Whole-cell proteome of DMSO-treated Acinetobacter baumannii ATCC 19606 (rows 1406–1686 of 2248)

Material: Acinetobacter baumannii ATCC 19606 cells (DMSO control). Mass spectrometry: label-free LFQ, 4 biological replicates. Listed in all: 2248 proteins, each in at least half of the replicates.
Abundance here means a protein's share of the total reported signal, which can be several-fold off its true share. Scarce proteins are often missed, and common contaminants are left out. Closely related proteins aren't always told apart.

1406. Nucleotide-binding protein HMPREF0010_01667 (HMPREF0010_01667)	40 ppm
1407. YaeQ protein (HMPREF0010_01470)	40 ppm
1408. DUF2059 domain-containing protein (HMPREF0010_01748)	40 ppm
1409. PTS system fructose-specific EIIBBC component (fruA)	40 ppm
1410. Penicillin-binding protein, transpeptidase domain protein (HMPREF0010_00844)	40 ppm
1411. T5orf172 domain-containing protein (HMPREF0010_00870)	40 ppm
1412. DUF3298 domain-containing protein (HMPREF0010_01699)	40 ppm
1413. L-lactate permease (lldP)	40 ppm
1414. Initiator RepB protein (HMPREF0010_03747)	39 ppm
1415. Uncharacterized protein (HMPREF0010_03533)	39 ppm
1416. Putative toxin-antitoxin system, toxin component (HMPREF0010_02800)	39 ppm
1417. DNA repair protein RecN (recN)	39 ppm
1418. Enoyl-CoA hydratase/isomerase family protein (HMPREF0010_01080)	39 ppm
1419. SMI1_KNR4 domain-containing protein (HMPREF0010_01145)	39 ppm
1420. Uncharacterized protein (HMPREF0010_03470)	39 ppm
1421. Uncharacterized protein (HMPREF0010_03591)	39 ppm
1422. Sodium-dependent transporter (HMPREF0010_01386)	39 ppm
1423. Aromatic ring-opening dioxygenase, catalytic subunit LigB (HMPREF0010_01566)	39 ppm
1424. Glutathione S-transferase, N-terminal domain protein (HMPREF0010_03717)	39 ppm
1425. Alpha-ketoglutarate permease (kgtP)	39 ppm
1426. Uncharacterized protein (HMPREF0010_00335)	39 ppm
1427. RNA methyltransferase, TrmH family (HMPREF0010_02139)	39 ppm
1428. Protein adenylyltransferase SelO (ydiU)	39 ppm
1429. Transcriptional regulator, TetR family (HMPREF0010_00797)	39 ppm
1430. Metallo-beta-lactamase domain protein (HMPREF0010_00455)	39 ppm
1431. HTH-type transcriptional regulator BetI (betI)	39 ppm
1432. HAD hydrolase, family IA, variant 1 (HMPREF0010_01837)	39 ppm
1433. Uncharacterized protein (HMPREF0010_00764)	39 ppm
1434. Uncharacterized protein (HMPREF0010_03629)	38 ppm
1435. Uncharacterized protein (HMPREF0010_03463)	38 ppm
1436. Hydrolase (HMPREF0010_00059)	38 ppm
1437. Uncharacterized protein (HMPREF0010_02156)	38 ppm
1438. Uncharacterized protein (HMPREF0010_03308)	38 ppm
1439. Uncharacterized protein (HMPREF0010_03343)	38 ppm
1440. Uncharacterized protein (HMPREF0010_02586)	37 ppm
1441. RND type efflux pump involved in aminoglycoside resistance (HMPREF0010_03696)	37 ppm
1442. Phage protein (HMPREF0010_02412)	37 ppm
1443. ErfK/YbiS/YcfS/YnhG (HMPREF0010_02818)	37 ppm
1444. DUF7673 domain-containing protein (HMPREF0010_03313)	37 ppm
1445. Uncharacterized protein (HMPREF0010_00488)	37 ppm
1446. Pirin family protein (HMPREF0010_02440)	37 ppm, seen in 3 of 4
1447. Glutathione S-transferase, C-terminal domain protein (HMPREF0010_03373)	37 ppm
1448. Antibiotic biosynthesis monooxygenase (HMPREF0010_02559)	37 ppm
1449. Transglycosylase SLT domain protein (HMPREF0010_02036)	37 ppm
1450. IclR helix-turn-helix domain protein (HMPREF0010_01027)	37 ppm
1451. 6-carboxy-5,6,7,8-tetrahydropterin synthase (HMPREF0010_00792)	37 ppm
1452. Putative septum site-determining protein MinC (HMPREF0010_00273)	36 ppm
1453. Exonuclease (HMPREF0010_00019)	36 ppm
1454. Uncharacterized protein (HMPREF0010_00307)	36 ppm
1455. Peptidase, M23 family (HMPREF0010_03402)	36 ppm
1456. Surface antigen (HMPREF0010_00996)	36 ppm
1457. PGAP1-like protein (HMPREF0010_03471)	36 ppm
1458. tRNA-dihydrouridine synthase B (dusB)	36 ppm
1459. YGGT family protein (HMPREF0010_01642)	35 ppm
1460. Peroxisomal trans-2-enoyl-CoA reductase (pECR)	35 ppm
1461. Peptidase C13 family (HMPREF0010_01204)	35 ppm
1462. HTH-type transcriptional regulator CatM (catM)	35 ppm
1463. Putative permease (HMPREF0010_03070)	35 ppm
1464. Transcriptional regulator, LysR family (HMPREF0010_00647)	35 ppm
1465. Transporter, small conductance mechanosensitive ion channel MscS family protein (HMPREF0010_01639)	35 ppm
1466. Uncharacterized protein (HMPREF0010_02676)	35 ppm
1467. Site-specific recombinase, phage integrase family (HMPREF0010_02424)	35 ppm
1468. SsrA-binding protein (smpB)	35 ppm
1469. Oxidoreductase, short chain dehydrogenase/reductase family protein (HMPREF0010_01684)	34 ppm
1470. Chorismate binding enzyme (HMPREF0010_01192)	34 ppm
1471. FCD domain protein (HMPREF0010_00489)	34 ppm
1472. HAD hydrolase, family IB (HMPREF0010_01828)	34 ppm
1473. LemA family protein (HMPREF0010_02711)	34 ppm
1474. Copper resistance protein B (HMPREF0010_01211)	34 ppm
1475. Uncharacterized protein (HMPREF0010_01574)	34 ppm
1476. Catechol 1,2-dioxygenase (catA)	34 ppm
1477. DNA helicase (HMPREF0010_01797)	34 ppm
1478. Acyl-CoA dehydrogenase, C-terminal domain protein (HMPREF0010_00510)	34 ppm
1479. Homoserine kinase (thrB)	34 ppm
1480. Transcriptional regulator, AraC family (HMPREF0010_00826)	34 ppm
1481. Uncharacterized protein (HMPREF0010_03741)	34 ppm, seen in 3 of 4
1482. Heme biosynthesis protein HemY (HMPREF0010_01963)	34 ppm
1483. Uncharacterized protein (HMPREF0010_03401)	34 ppm, seen in 3 of 4
1484. Uncharacterized protein (HMPREF0010_03182)	33 ppm
1485. Thiol:disulfide interchange protein (HMPREF0010_03679)	33 ppm
1486. Cation/acetate symporter ActP (actP)	33 ppm
1487. Tyrosine recombinase XerD (xerD)	33 ppm
1488. ATPase/histidine kinase/DNA gyrase B/HSP90 domain protein (HMPREF0010_01679)	33 ppm
1489. RRM domain-containing protein (HMPREF0010_01796)	33 ppm
1490. Transporter, betaine/carnitine/choline family (HMPREF0010_01464)	33 ppm
1491. Putative magnesium and cobalt transport protein CorA (HMPREF0010_02609)	33 ppm
1492. Uncharacterized protein (HMPREF0010_02261)	33 ppm
1493. O-methyltransferase (HMPREF0010_03649)	33 ppm
1494. Uncharacterized protein (HMPREF0010_01558)	33 ppm
1495. Efflux transporter, RND family, MFP subunit (HMPREF0010_02495)	33 ppm
1496. Glutaminase (glsA)	33 ppm
1497. Phosphoglycolate phosphatase (gph)	32 ppm
1498. Thioesterase family protein (HMPREF0010_02179)	32 ppm
1499. Transcriptional regulator, GntR family (HMPREF0010_01056)	32 ppm
1500. DUF1446 domain-containing protein (HMPREF0010_03725)	32 ppm
1501. DNA primase (dnaG)	32 ppm
1502. Catalase (HMPREF0010_03451)	32 ppm
1503. FAD dependent oxidoreductase (HMPREF0010_01399)	32 ppm
1504. Carboxymuconolactone decarboxylase family protein (HMPREF0010_02346)	32 ppm
1505. Uncharacterized protein (HMPREF0010_03736)	32 ppm, seen in 3 of 4
1506. Sodium/proline symporter (putP)	32 ppm
1507. 23S rRNA (uracil(1939)-C(5))-methyltransferase RlmD (rumA)	32 ppm
1508. POTRA domain protein, ShlB-type (HMPREF0010_00516)	32 ppm
1509. Reverse transcriptase domain-containing protein (HMPREF0010_02084)	32 ppm
1510. Pyridoxal phosphate homeostasis protein (HMPREF0010_01392)	32 ppm
1511. Uncharacterized protein (HMPREF0010_02203)	32 ppm
1512. Serine hydrolase family protein (HMPREF0010_01932)	31 ppm
1513. Outer membrane efflux protein (HMPREF0010_02117)	31 ppm
1514. AAA_15 domain-containing protein (HMPREF0010_00565)	31 ppm
1515. Ribosomal subunit interface protein (raiA)	31 ppm
1516. Cytokinin riboside 5-monophosphate phosphoribohydrolase (HMPREF0010_02025)	31 ppm
1517. Site-specific recombinase, phage integrase family (HMPREF0010_02425)	31 ppm
1518. Sulfurtransferase complex subunit TusC (HMPREF0010_00331)	31 ppm
1519. Uncharacterized protein (HMPREF0010_01793)	31 ppm
1520. Type III pantothenate kinase (coaX)	31 ppm
1521. NADH-ubiquinone/plastoquinone (Complex I) family protein (HMPREF0010_01896)	31 ppm
1522. Glutamyl-Q tRNA(Asp) synthetase (gluQ)	31 ppm
1523. Putative ribosomal protein L11 methyltransferase (HMPREF0010_02059)	31 ppm
1524. Uncharacterized protein (HMPREF0010_01539)	31 ppm
1525. Uncharacterized protein (HMPREF0010_03250)	31 ppm
1526. ABC transporter, substrate-binding protein, family 5 (HMPREF0010_00770)	30 ppm
1527. Uncharacterized protein (HMPREF0010_02198)	30 ppm
1528. TRAP transporter, DctM-like membrane protein (HMPREF0010_02660)	30 ppm
1529. SUFU domain-containing protein (HMPREF0010_01071)	30 ppm
1530. Uncharacterized protein (HMPREF0010_00871)	30 ppm
1531. OsmC-like protein (HMPREF0010_00838)	30 ppm
1532. Acyl-CoA dehydrogenase (mmgC)	30 ppm
1533. Mutator mutT protein (HMPREF0010_02611)	30 ppm
1534. tRNA 5-methylaminomethyl-2-thiouridine biosynthesis bifunctional protein MnmC (mnmC)	30 ppm
1535. Hydrolase_4 domain-containing protein (HMPREF0010_00430)	29 ppm
1536. Phosphomethylpyrimidine synthase (thiC)	29 ppm
1537. AMP-binding enzyme (HMPREF0010_03045)	29 ppm
1538. Lipid-A-disaccharide synthase (lpxB)	29 ppm
1539. Uncharacterized protein (HMPREF0010_03758)	29 ppm
1540. Efflux transporter, outer membrane factor lipoprotein, NodT family (HMPREF0010_01714)	29 ppm
1541. Beta-lactamase class A catalytic domain-containing protein (HMPREF0010_01156)	29 ppm
1542. 3-oxoadipate CoA-transferase subunit A (D0C6V3)	29 ppm
1543. Rhodanese-like protein (HMPREF0010_03454)	29 ppm
1544. CRISPR-associated protein, Csy2 family (csy2)	29 ppm
1545. Uncharacterized protein (HMPREF0010_02689)	29 ppm
1546. Uncharacterized protein (HMPREF0010_02382)	29 ppm
1547. Acyl-CoA dehydrogenase, C-terminal domain protein (HMPREF0010_00458)	29 ppm
1548. Response regulator receiver domain protein (HMPREF0010_01967)	29 ppm
1549. Protein translocase subunit SecE (secE)	29 ppm
1550. Type VI secretion-associated protein, BMA_A0400 family (HMPREF0010_01117)	29 ppm
1551. Transport energizing protein, ExbD/TolR family (HMPREF0010_01784)	29 ppm
1552. Uncharacterized protein (HMPREF0010_02975)	28 ppm
1553. LysR substrate binding domain protein (HMPREF0010_00967)	28 ppm
1554. Lipoprotein (HMPREF0010_00211)	28 ppm
1555. Transcriptional regulator, MarR family (HMPREF0010_00378)	28 ppm
1556. Diguanylate cyclase (GGDEF) domain protein (HMPREF0010_02197)	28 ppm
1557. Phospholipase, patatin family (HMPREF0010_02828)	28 ppm
1558. Putative beta-ketoadipyl CoA thiolase (HMPREF0010_01026)	28 ppm
1559. Apolipoprotein N-acyltransferase (lnt)	28 ppm
1560. Oxidoreductase, 2-nitropropane dioxygenase family protein (HMPREF0010_01029)	28 ppm
1561. Ferrochelatase (hemH)	28 ppm
1562. DUF218 domain-containing protein (HMPREF0010_00300)	28 ppm
1563. ABC transporter, substrate-binding protein, family 3 (HMPREF0010_00976)	27 ppm
1564. Gram-negative pili assembly chaperone domain protein (HMPREF0010_00598)	27 ppm
1565. Acetyltransferase, GNAT family (HMPREF0010_00145)	27 ppm
1566. Transcriptional regulator, TetR family (HMPREF0010_00304)	27 ppm
1567. Metallo-beta-lactamase domain protein (HMPREF0010_03510)	27 ppm
1568. TonB-dependent siderophore receptor (HMPREF0010_03493)	27 ppm
1569. NF038105 family protein (HMPREF0010_02141)	27 ppm
1570. Uncharacterized protein (HMPREF0010_00745)	27 ppm
1571. Peptidase S24-like protein (HMPREF0010_00986)	27 ppm
1572. Uncharacterized protein (HMPREF0010_02235)	26 ppm
1573. Citrate transporter (citN)	26 ppm
1574. FCD domain protein (HMPREF0010_00929)	26 ppm
1575. Putative GABA permease (HMPREF0010_02434)	26 ppm
1576. AAA domain-containing protein (HMPREF0010_00243)	26 ppm
1577. Phosphoglycerate mutase family protein (HMPREF0010_00460)	26 ppm
1578. Putative 5-methylthioadenosine/S-adenosylhomocysteine nucleosidase (HMPREF0010_03364)	26 ppm
1579. Peptidoglycan D,D-transpeptidase MrdA (mrdA)	26 ppm
1580. GroES-like protein (HMPREF0010_00543)	26 ppm
1581. ATPase/histidine kinase/DNA gyrase B/HSP90 domain protein (HMPREF0010_03532)	26 ppm
1582. D-serine/D-alanine/glycine transporter (cycA)	26 ppm, seen in 3 of 4
1583. Uncharacterized protein (HMPREF0010_00220)	26 ppm
1584. Uncharacterized protein (HMPREF0010_01546)	26 ppm
1585. Transcriptional regulator, AraC family (HMPREF0010_00191)	25 ppm
1586. UPF0033 domain-containing protein (HMPREF0010_00066)	25 ppm
1587. Transcriptional regulator, MerR family (HMPREF0010_01163)	25 ppm
1588. Transcriptional repressor NrdR (nrdR)	25 ppm
1589. Probable 5-dehydro-4-deoxyglucarate dehydratase (kdgD)	25 ppm
1590. Glycerol-3-phosphate dehydrogenase (glpD)	25 ppm
1591. SH3 domain protein (HMPREF0010_02700)	25 ppm
1592. Transcriptional regulator, GntR family (HMPREF0010_00524)	25 ppm
1593. Methylated-DNA--protein-cysteine methyltransferase (ogt)	25 ppm
1594. Abasic site processing protein (HMPREF0010_00765)	25 ppm
1595. High frequency lysogenization protein HflD homolog (hflD)	25 ppm
1596. Enoyl-CoA hydratase/isomerase family protein (HMPREF0010_03229)	25 ppm
1597. DUF3304 domain-containing protein (HMPREF0010_01452)	24 ppm, seen in 3 of 4
1598. Endoribonuclease YbeY (ybeY)	24 ppm
1599. PLD phosphodiesterase domain-containing protein (HMPREF0010_02731)	24 ppm
1600. Bacterial transferase hexapeptide repeat protein (HMPREF0010_03282)	24 ppm, seen in 3 of 4
1601. DUF4105 domain-containing protein (HMPREF0010_02317)	24 ppm
1602. UbiC transcription regulator-associated domain protein (HMPREF0010_01041)	24 ppm
1603. Transcriptional regulator, TetR family (HMPREF0010_00639)	24 ppm
1604. ABC transporter, permease protein (HMPREF0010_00151)	24 ppm
1605. Uncharacterized protein (HMPREF0010_03559)	24 ppm, seen in 3 of 4
1606. Uncharacterized protein (HMPREF0010_03259)	24 ppm
1607. Uncharacterized protein (HMPREF0010_03472)	24 ppm
1608. Cys/Met metabolism PLP-dependent enzyme (HMPREF0010_02624)	24 ppm
1609. Uncharacterized protein (HMPREF0010_01110)	24 ppm
1610. Transcriptional regulator, TetR family (HMPREF0010_03459)	24 ppm
1611. Efflux ABC transporter, permease protein (HMPREF0010_01523)	24 ppm
1612. Transcriptional regulator, MarR family (HMPREF0010_03049)	24 ppm
1613. Uncharacterized protein (HMPREF0010_02725)	24 ppm
1614. Phospho-N-acetylmuramoyl-pentapeptide-transferase (mraY)	24 ppm
1615. Na+/H+ antiporter family protein (HMPREF0010_01941)	24 ppm
1616. General secretion pathway protein F (gspF)	23 ppm
1617. Putative phosphonate C-P lyase system protein PhnK (HMPREF0010_00766)	23 ppm
1618. NADH dehydrogenase (ndh)	23 ppm
1619. Nicotinate-nucleotide--dimethylbenzimidazole phosphoribosyltransferase (cobT)	23 ppm
1620. Glycosyltransferase, group 1 family protein (HMPREF0010_02722)	23 ppm
1621. Aminodeoxychorismate lyase (pabC)	23 ppm
1622. Isochorismatase family protein (HMPREF0010_03526)	23 ppm
1623. CobW/P47K family protein (HMPREF0010_01468)	23 ppm, seen in 3 of 4
1624. ABC_trans_aux domain-containing protein (HMPREF0010_00125)	23 ppm
1625. Sulfate ABC transporter, sulfate-binding protein (HMPREF0010_02504)	23 ppm
1626. Bacterial transferase hexapeptide repeat protein (HMPREF0010_01074)	23 ppm
1627. Phosphate regulon sensor kinase PhoR (phoR)	23 ppm
1628. Glutathione S-transferase, N-terminal domain protein (HMPREF0010_01835)	23 ppm, seen in 3 of 4
1629. 50S ribosomal protein L3 glutamine methyltransferase (prmB)	23 ppm
1630. Ribonuclease P protein component (rnpA)	23 ppm
1631. Acetoin:2,6-dichlorophenolindophenol oxidoreductase, alpha subunit (HMPREF0010_00678)	23 ppm
1632. Sulfur carrier protein TusA (HMPREF0010_01864)	23 ppm
1633. DsrH like protein (HMPREF0010_00330)	23 ppm
1634. Uncharacterized protein (HMPREF0010_01579)	22 ppm
1635. Carnitine monooxygenase reductase subunit (cntB)	22 ppm
1636. Flavodoxin-like protein (HMPREF0010_02560)	22 ppm
1637. Uncharacterized protein (HMPREF0010_00700)	22 ppm
1638. OmpW family protein (HMPREF0010_02352)	22 ppm
1639. Lysine-2,3-aminomutase-related protein (HMPREF0010_02281)	22 ppm
1640. Diguanylate cyclase (GGDEF) domain protein (HMPREF0010_03538)	22 ppm, seen in 2 of 4
1641. Uncharacterized protein (HMPREF0010_03503)	22 ppm
1642. DcaP-like protein (HMPREF0010_01003)	22 ppm
1643. L-serine dehydratase (HMPREF0010_01087)	22 ppm
1644. UPF0178 protein HMPREF0010_02122 (HMPREF0010_02122)	22 ppm
1645. Chorismate mutase (HMPREF0010_00256)	22 ppm
1646. tRNA pseudouridine synthase A (truA)	22 ppm
1647. Competence/damage-inducible domain protein CinA (HMPREF0010_03152)	22 ppm
1648. Amidase (HMPREF0010_00466)	22 ppm, seen in 3 of 4
1649. Aspartate/glutamate leucyltransferase (bpt)	22 ppm
1650. AB hydrolase-1 domain-containing protein (HMPREF0010_02104)	22 ppm
1651. Uncharacterized protein (HMPREF0010_02718)	22 ppm
1652. [Ribosomal protein S18]-alanine N-acetyltransferase (rimI)	22 ppm
1653. 50S ribosomal protein L34 (rpmH)	22 ppm
1654. AMP-binding enzyme (HMPREF0010_02294)	22 ppm
1655. Beta-lactamase (HMPREF0010_00290)	22 ppm
1656. Putative methyltransferase (HMPREF0010_01856)	21 ppm
1657. Transcriptional regulator, AsnC family (HMPREF0010_02253)	21 ppm
1658. Putative chlorophyll synthesis pathway protein BchC (HMPREF0010_00673)	21 ppm
1659. Uncharacterized protein (HMPREF0010_00056)	21 ppm, seen in 3 of 4
1660. Lipoprotein (HMPREF0010_00216)	21 ppm
1661. Glycosyltransferase, group 2 family protein (HMPREF0010_02721)	21 ppm
1662. Replication protein C (RepC) (HMPREF0010_03334)	21 ppm
1663. Lysine-specific permease (lysP)	21 ppm
1664. AB hydrolase-1 domain-containing protein (HMPREF0010_02129)	21 ppm
1665. Succinate dehydrogenase, cytochrome b556 subunit (sdhC)	21 ppm, seen in 2 of 4
1666. Homoserine dehydrogenase (HMPREF0010_00667)	21 ppm
1667. Uncharacterized protein (HMPREF0010_01975)	21 ppm
1668. Putative nitrogen regulation protein NR(II) (HMPREF0010_00345)	21 ppm
1669. Phenazine biosynthesis protein, PhzF family (HMPREF0010_00036)	21 ppm
1670. Thiamine-monophosphate kinase (thiL)	21 ppm
1671. Segregation and condensation protein B (scpB)	21 ppm
1672. Glycerophosphodiester phosphodiesterase family protein (HMPREF0010_02745)	21 ppm
1673. DUF2520 domain-containing protein (HMPREF0010_03159)	20 ppm
1674. Transcriptional regulator, MerR family (HMPREF0010_00499)	20 ppm
1675. Putative betaine-aldehyde dehydrogenase (HMPREF0010_01491)	20 ppm
1676. Probable intracellular septation protein A (ispZ)	20 ppm
1677. Sulfurtransferase (tusE)	20 ppm, seen in 3 of 4
1678. Filamentous hemeagglutinin family domain protein (HMPREF0010_00517)	20 ppm
1679. Site-specific recombinase, phage integrase family (HMPREF0010_01405)	20 ppm
1680. Uncharacterized protein (HMPREF0010_01518)	20 ppm
1681. Putative phage protein, HK97 gp10 family (HMPREF0010_02978)	20 ppm
1682. Uncharacterized protein (HMPREF0010_00608)	20 ppm
1683. Transcriptional regulator, GntR family (HMPREF0010_03020)	20 ppm
1684. Uncharacterized protein (HMPREF0010_02685)	20 ppm
1685. Uncharacterized protein (HMPREF0010_00377)	20 ppm
1686. Glyceraldehyde-3-phosphate dehydrogenase (HMPREF0010_03140)	20 ppm